**PP_4966 Transcriptional regulator, ArsR family, Pseudomonas putida**

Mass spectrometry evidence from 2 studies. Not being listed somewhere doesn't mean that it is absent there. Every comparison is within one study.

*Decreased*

cells of engineered Pseudomonas putida KT2440 strains; evolved strain LSM1 vs parental strain JE3692, both in glucose minimal medium: 11x (n=4)
cells of engineered Pseudomonas putida KT2440 strains; evolved strain LSM1 vs parental strain JE3692, both in high sugar mixture medium: 9.6x (n=4)
Pseudomonas putida KT2440 engineered strain 2595; 24 h vs 8 h in deepwell plates: 2.8x (n=3)
Pseudomonas putida KT2440 engineered strain 2595; 48 h vs 8 h in deepwell plates: 3.1x (n=3)
Pseudomonas putida KT2440 engineered strain 2595; 24 h vs 8 h in tubes: 3.3x (n=3)